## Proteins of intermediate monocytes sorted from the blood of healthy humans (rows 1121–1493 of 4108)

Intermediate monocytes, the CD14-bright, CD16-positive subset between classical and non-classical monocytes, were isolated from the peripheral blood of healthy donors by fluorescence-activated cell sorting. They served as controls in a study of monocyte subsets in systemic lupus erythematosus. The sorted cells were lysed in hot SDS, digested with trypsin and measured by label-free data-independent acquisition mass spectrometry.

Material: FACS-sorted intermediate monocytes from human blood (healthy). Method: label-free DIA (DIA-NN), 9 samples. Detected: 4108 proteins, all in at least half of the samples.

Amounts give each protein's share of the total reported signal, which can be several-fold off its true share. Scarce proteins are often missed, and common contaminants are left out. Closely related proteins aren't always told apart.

CBL [P22681]  85 ppm
PCBP2 [Q15366]  85 ppm
EHD4 [Q9H223]  85 ppm
PRDX5 [P30044]  85 ppm
GBP2 [P32456]  85 ppm
GNPDA1 [P46926]  85 ppm
AP3D1 [O14617]  85 ppm
FSCN1 [Q16658]  84 ppm, found in 8 of 9
TLR2 [O60603]  84 ppm
CD63 [P08962]  84 ppm
ATP5PD [O75947]  84 ppm
NADSYN1 [Q6IA69]  84 ppm, found in 8 of 9
PDCD6IP [Q8WUM4]  84 ppm
INPP5D [Q92835]  84 ppm
ATP2A3 [Q93084]  84 ppm
PSMD6 [Q15008]  84 ppm, found in 8 of 9
USP3 [Q9Y6I4]  84 ppm
SPCS1 [Q9Y6A9]  84 ppm
DDX46 [Q7L014]  84 ppm
RBBP4/RBBP7 [Q09028]  84 ppm
FLNC [Q14315]  83 ppm
IGKV2D-29/IGKV2-29 [A0A075B6S2]  83 ppm
PPP1CB [P62140]  83 ppm
RAB44 [Q7Z6P3]  83 ppm
EHD1 [Q9H4M9]  83 ppm
USP10 [Q14694]  83 ppm
FRG1 [Q14331]  83 ppm, found in 8 of 9
OAS2 [P29728]  83 ppm
PIP4K2A [P48426]  82 ppm
ALDH4A1 [P30038]  82 ppm
TRIM28 [Q13263]  82 ppm
ECHDC1 [Q9NTX5]  82 ppm
GLOD4 [Q9HC38]  82 ppm
LPCAT3 [Q6P1A2]  82 ppm
OSTF1 [Q92882]  82 ppm
RAB18 [Q9NP72]  82 ppm
AIMP1 [Q12904]  81 ppm
TMEM43 [Q9BTV4]  81 ppm
GPD2 [P43304]  81 ppm
SMAP2 [Q8WU79]  81 ppm
AP1B1 [Q10567]  81 ppm
VAPA [Q9P0L0]  81 ppm
NCF1 [P14598]  81 ppm, found in 8 of 9
ITSN2 [Q9NZM3]  81 ppm
SNX17 [Q15036]  80 ppm
TARDBP [Q13148]  80 ppm
THOC5 [Q13769]  80 ppm
VKORC1 [Q9BQB6]  80 ppm
BID [P55957]  80 ppm
EIF4G2 [P78344]  80 ppm
NUP155 [O75694]  80 ppm
PSMA5 [P28066]  80 ppm
COX6B1 [P14854]  80 ppm
NUDT5 [Q9UKK9]  80 ppm
FES [P07332]  79 ppm
ARG1 [P05089]  79 ppm
TAP2 [Q03519]  79 ppm
SMU1 [Q2TAY7]  79 ppm
NPC2 [P61916]  79 ppm
TAOK3 [Q9H2K8]  79 ppm
ETF1 [P62495]  79 ppm
SULT2B1 [O00204]  79 ppm, found in 6 of 9
MAPRE1 [Q15691]  79 ppm
GHITM [Q9H3K2]  79 ppm
RP2 [O75695]  78 ppm
C19orf53 [Q9UNZ5]  78 ppm
LILRB2 [Q8N423]  78 ppm
EVL [Q9UI08]  78 ppm
SCCPDH [Q8NBX0]  78 ppm
HDGFL2 [Q7Z4V5]  78 ppm
PCNA [P12004]  78 ppm
NAPA [P54920]  78 ppm
ABCE1 [P61221]  77 ppm
RAB11FIP1 [Q6WKZ4]  77 ppm
GARS1 [P41250]  77 ppm
CYBC1 [Q9BQA9]  77 ppm
ERH [P84090]  77 ppm
STRN [O43815]  77 ppm
RAB24 [Q969Q5]  77 ppm
MX2 [P20592]  77 ppm
STAT6 [P42226]  77 ppm
SYNGR2 [O43760]  77 ppm
PSMB6 [P28072]  76 ppm, found in 8 of 9
PREB [Q9HCU5]  76 ppm
RUFY1 [Q96T51]  76 ppm
LY6G6C [O95867]  76 ppm, found in 7 of 9
DDRGK1 [Q96HY6]  76 ppm
MIF [P14174]  76 ppm
NUMB [P49757]  76 ppm
MTSS1 [O43312]  76 ppm
RXRA [P19793]  76 ppm, found in 8 of 9
G3BP1 [Q13283]  76 ppm
LYPLA1 [O75608]  76 ppm
TPPP3 [Q9BW30]  76 ppm
NUDT3 [O95989]  76 ppm, found in 8 of 9
EIF3I [Q13347]  76 ppm
SLC43A2 [Q8N370]  76 ppm
SNRPGP15/SNRPG [A8MWD9]  76 ppm
TXNL1 [O43396]  76 ppm
PSTPIP1 [O43586]  75 ppm, found in 8 of 9
LST1 [O00453]  75 ppm, found in 8 of 9
RANBP2 [P49792]  75 ppm
SPTBN2 [O15020]  75 ppm, found in 6 of 9
PDHB [P11177]  75 ppm
MICAL1 [Q8TDZ2]  75 ppm
MGST3 [O14880]  75 ppm
CAMP [P49913]  75 ppm, found in 8 of 9
SNRPB2 [P08579]  75 ppm
SRP72 [O76094]  75 ppm
TRIM21 [P19474]  75 ppm
MOB1B/MOB1A [Q7L9L4]  75 ppm
USP9X [Q93008]  75 ppm
SLC25A1 [P53007]  75 ppm
GGCT [O75223]  75 ppm
ATP6V0C [P27449]  75 ppm
LY75 [O60449]  74 ppm
KRT19/KRT17 [P08727]  74 ppm, found in 8 of 9
STAT2 [P52630]  74 ppm
MEMO1 [Q9Y316]  74 ppm, found in 8 of 9
AP1G1 [O43747]  74 ppm
MRPS34 [P82930]  74 ppm, found in 8 of 9
PRCP [P42785]  74 ppm, found in 8 of 9
CCDC124 [Q96CT7]  74 ppm
ASH2L [Q9UBL3]  74 ppm, found in 8 of 9
TJP2 [Q9UDY2]  73 ppm
ITGB1 [P05556]  73 ppm
SEC23A [Q15436]  73 ppm
MTCH1 [Q9NZJ7]  73 ppm, found in 8 of 9
DENR [O43583]  73 ppm
KLC1 [Q07866]  73 ppm
PCK2 [Q16822]  73 ppm
GMPPB [Q9Y5P6]  73 ppm, found in 8 of 9
TM9SF3 [Q9HD45]  73 ppm
BAZ1B [Q9UIG0]  73 ppm
STX7 [O15400]  73 ppm
PPP2R1A [P30153]  73 ppm
UNC93B1 [Q9H1C4]  73 ppm
PTPN1 [P18031]  72 ppm
PSMD12 [O00232]  72 ppm
TMEM33 [P57088]  72 ppm
OTULINL [Q9NUU6]  72 ppm
FAM98B [Q52LJ0]  72 ppm
SNX27 [Q96L92]  72 ppm
ALDH3B1 [P43353]  72 ppm
RRAS [P10301]  72 ppm
MARS1 [P56192]  72 ppm
NDUFS4 [O43181]  72 ppm
OGFR [Q9NZT2]  72 ppm
REL [Q04864]  72 ppm, found in 8 of 9
HSPB1 [P04792]  72 ppm
GNAQ [P50148]  72 ppm
DPP3 [Q9NY33]  72 ppm
UBR4 [Q5T4S7]  72 ppm
HNRNPH3 [P31942]  71 ppm
DDX6 [P26196]  71 ppm
PSMB10 [P40306]  71 ppm
PREP [P48147]  71 ppm
PRKAR2A [P13861]  71 ppm, found in 8 of 9
TAPBP [O15533]  71 ppm
FGD2 [Q7Z6J4]  71 ppm
RASSF2 [P50749]  71 ppm
TPP1 [O14773]  71 ppm
COX5A [P20674]  71 ppm
EEF1B2 [P24534]  71 ppm
AKR1A1 [P14550]  71 ppm
PSMD1 [Q99460]  71 ppm
LONP1 [P36776]  71 ppm
ABRACL [Q9P1F3]  71 ppm
IK [Q13123]  70 ppm
PPP1R8 [Q12972]  70 ppm
DNAJA1 [P31689]  70 ppm
SIGLEC10 [Q96LC7]  70 ppm
RPA2 [P15927]  70 ppm
RBM15 [Q96T37]  70 ppm, found in 8 of 9
LIMD2 [Q9BT23]  70 ppm
LNPEP [Q9UIQ6]  70 ppm, found in 8 of 9
PPIE [Q9UNP9]  70 ppm
SAE1 [Q9UBE0]  70 ppm, found in 8 of 9
DAD1 [P61803]  70 ppm
PSMD2 [Q13200]  70 ppm
FLOT1 [O75955]  70 ppm
AGA [P20933]  69 ppm, found in 8 of 9
CALD1 [Q05682]  69 ppm
SUMO1 [P63165]  69 ppm
CHTOP [Q9Y3Y2]  69 ppm
SOD1 [P00441]  69 ppm
TFAM [Q00059]  69 ppm
CNN2 [Q99439]  69 ppm
PML [P29590]  69 ppm
PRMT1 [Q99873]  69 ppm
DDX19A/DDX19B [Q9NUU7]  69 ppm, found in 8 of 9
POR [P16435]  69 ppm
SUGT1 [Q9Y2Z0]  69 ppm
WASHC5 [Q12768]  69 ppm
IDH3G [P51553]  69 ppm, found in 8 of 9
SUMF2 [Q8NBJ7]  68 ppm, found in 7 of 9
DPM1 [O60762]  68 ppm
HEXB [P07686]  68 ppm
NMI [Q13287]  68 ppm
CSDE1 [O75534]  68 ppm
TCIRG1 [Q13488]  68 ppm
STX11 [O75558]  68 ppm
EIF4B [P23588]  68 ppm
NUP210 [Q8TEM1]  68 ppm
DYNC1I2 [Q13409]  68 ppm
LSM4 [Q9Y4Z0]  67 ppm
IMMT [Q16891]  67 ppm
PSMD11 [O00231]  67 ppm
SEC24C [P53992]  67 ppm
MPDU1 [O75352]  67 ppm
UBA2 [Q9UBT2]  67 ppm
POTEI/ACTB/ACTG1/… [P0CG38]  67 ppm, found in 8 of 9
HNMT [P50135]  67 ppm
NCEH1 [Q6PIU2]  67 ppm
PSPC1 [Q8WXF1]  67 ppm
DOK3 [Q7L591]  66 ppm
TXNRD1 [Q16881]  66 ppm, found in 8 of 9
SPN [P16150]  66 ppm
CDC5L [Q99459]  66 ppm
SPTAN1 [Q13813]  66 ppm
ZRANB2 [O95218]  66 ppm
NFKB1 [P19838]  66 ppm
AP2S1 [P53680]  66 ppm
EML2 [O95834]  66 ppm
ASB6 [Q9NWX5]  66 ppm, found in 7 of 9
SRM [P19623]  66 ppm, found in 8 of 9
COQ6 [Q9Y2Z9]  66 ppm, found in 8 of 9
CD300LF [Q8TDQ1]  66 ppm
TIGAR [Q9NQ88]  66 ppm
TKFC [Q3LXA3]  66 ppm
IGLC2/IGLC3 [P0DOY2]  66 ppm
COPG2 [Q9UBF2]  66 ppm
CYB5R1 [Q9UHQ9]  66 ppm
OSBPL8 [Q9BZF1]  65 ppm
UBE2D3 [P61077]  65 ppm
FLOT2 [Q14254]  65 ppm
IGHA1 [P01876]  65 ppm
CERT1 [Q9Y5P4]  65 ppm
CDV3 [Q9UKY7]  65 ppm
PRDX4 [Q13162]  65 ppm
PSMC4 [P43686]  65 ppm, found in 8 of 9
TPT1 [P13693]  65 ppm
MYO5A [Q9Y4I1]  65 ppm
UNC13D [Q70J99]  65 ppm
PLPBP [O94903]  65 ppm, found in 8 of 9
FDPS [P14324]  65 ppm, found in 8 of 9
BZW1 [Q7L1Q6]  64 ppm
GUSB [P08236]  64 ppm, found in 8 of 9
SAMM50 [Q9Y512]  64 ppm
EIF5B [O60841]  64 ppm
RAP2B [P61225]  64 ppm
NDUFS7 [O75251]  64 ppm
PPP1R18 [Q6NYC8]  64 ppm
PAPSS1 [O43252]  64 ppm
SH3BGRL [O75368]  64 ppm
XPNPEP1 [Q9NQW7]  64 ppm
PITPNB [P48739]  64 ppm
SERPINA3 [P01011]  64 ppm
NECAP2 [Q9NVZ3]  64 ppm
LUC7L3 [O95232]  64 ppm
PLG [P00747]  63 ppm
SMARCA2 [P51531]  63 ppm
MAPK14 [Q16539]  63 ppm
RPS27L [Q71UM5]  63 ppm
SEC62 [Q99442]  63 ppm
FARSB [Q9NSD9]  63 ppm
ROCK2 [O75116]  63 ppm
TECR [Q9NZ01]  63 ppm
TANGO2 [Q6ICL3]  63 ppm, found in 8 of 9
TMED7 [Q9Y3B3]  63 ppm
WIPF1 [O43516]  63 ppm
ADGRE5 [P48960]  63 ppm, found in 8 of 9
EHBP1L1 [Q8N3D4]  63 ppm
TMX3 [Q96JJ7]  63 ppm
IDE [P14735]  63 ppm
CD2AP [Q9Y5K6]  63 ppm
DNAJC3 [Q13217]  63 ppm
NDUFA12 [Q9UI09]  63 ppm
OAS3 [Q9Y6K5]  63 ppm
DEF6 [Q9H4E7]  62 ppm
HP [P00738]  62 ppm
CPSF3 [Q9UKF6]  62 ppm, found in 8 of 9
CTPS1 [P17812]  62 ppm
CASP3 [P42574]  62 ppm
ANXA7 [P20073]  62 ppm
TTLL12 [Q14166]  62 ppm
KRAS [P01116]  62 ppm
ATP6V1G1 [O75348]  62 ppm
PPA1 [Q15181]  62 ppm, found in 8 of 9
NDUFS2 [O75306]  62 ppm
KYNU [Q16719]  61 ppm
GMPS [P49915]  61 ppm, found in 8 of 9
THUMPD1 [Q9NXG2]  61 ppm
SLK [Q9H2G2]  61 ppm
IGF2R [P11717]  61 ppm
GSS [P48637]  61 ppm
SCARB2 [Q14108]  61 ppm
CD33 [P20138]  61 ppm
DTX3L [Q8TDB6]  61 ppm
PHF5A [Q7RTV0]  61 ppm
STRAP [Q9Y3F4]  61 ppm
ALDH1A1 [P00352]  61 ppm
ATP5PB [P24539]  61 ppm
NPLOC4 [Q8TAT6]  61 ppm, found in 8 of 9
PPCS [Q9HAB8]  61 ppm, found in 8 of 9
JUP [P14923]  61 ppm, found in 8 of 9
CYFIP2 [Q96F07]  61 ppm, found in 8 of 9
MECP2 [P51608]  61 ppm
TUBB2A [Q13885]  61 ppm
ZC3H18 [Q86VM9]  61 ppm
CRKL [P46109]  61 ppm
PIK3CD [O00329]  61 ppm
CCDC93 [Q567U6]  61 ppm
SRPRB [Q9Y5M8]  61 ppm
TMX4 [Q9H1E5]  61 ppm
STAT5A/STAT5B [P42229]  61 ppm
ACSL4 [O60488]  61 ppm
PSMB2 [P49721]  61 ppm
F5 [P12259]  61 ppm
ESYT2 [A0FGR8]  60 ppm
FNBP1 [Q96RU3]  60 ppm
MTOR [P42345]  60 ppm
GGH [Q92820]  60 ppm
PAK1 [Q13153]  60 ppm
SFT2D2 [O95562]  60 ppm, found in 8 of 9
OSTC [Q9NRP0]  60 ppm
RPS12 [P25398]  60 ppm
SNRNP40 [Q96DI7]  60 ppm
GIMAP5 [Q96F15]  60 ppm
NELFE [P18615]  60 ppm
NEK9 [Q8TD19]  60 ppm
PRTN3 [P24158]  60 ppm
GSPT1 [P15170]  60 ppm
ABHD16A [O95870]  60 ppm
CDIPT [O14735]  60 ppm
DDT [P30046]  59 ppm, found in 8 of 9
STK4 [Q13043]  59 ppm
SDHB [P21912]  59 ppm
AGPS [O00116]  59 ppm
ATP6V1D [Q9Y5K8]  59 ppm
TAP1 [Q03518]  59 ppm
EVI2B [P34910]  59 ppm
PF4 [P02776]  59 ppm, found in 8 of 9
APAF1 [O14727]  59 ppm
UBLCP1 [Q8WVY7]  59 ppm, found in 8 of 9
BCKDHB [P21953]  59 ppm, found in 8 of 9
ACAD9 [Q9H845]  59 ppm, found in 8 of 9
NEXN [Q0ZGT2]  58 ppm
RAB32 [Q13637]  58 ppm
CSNK2A1 [P68400]  58 ppm
PNPLA6 [Q8IY17]  58 ppm
ATP6V1C1 [P21283]  58 ppm
BDH1 [Q02338]  58 ppm, found in 8 of 9
SAR1A [Q9NR31]  58 ppm
CAD [P27708]  58 ppm
TPP2 [P29144]  58 ppm
C9 [P02748]  58 ppm, found in 8 of 9
SRP68 [Q9UHB9]  58 ppm
DCK [P27707]  58 ppm, found in 8 of 9
BANF1 [O75531]  58 ppm
MTCH2 [Q9Y6C9]  58 ppm
LAMP2 [P13473]  58 ppm
SIRPA [P78324]  58 ppm
TMED5 [Q9Y3A6]  58 ppm
CPNE1 [Q99829]  57 ppm
GLUD2 [P49448]  57 ppm
SMARCD2 [Q92925]  57 ppm
PIK3CG [P48736]  57 ppm, found in 8 of 9
NEDD8 [Q15843]  57 ppm
PRPS2/PRPS1 [P11908]  57 ppm
TST [Q16762]  57 ppm
WASHC2A/WASHC2C [Q641Q2]  57 ppm
ZMPSTE24 [O75844]  57 ppm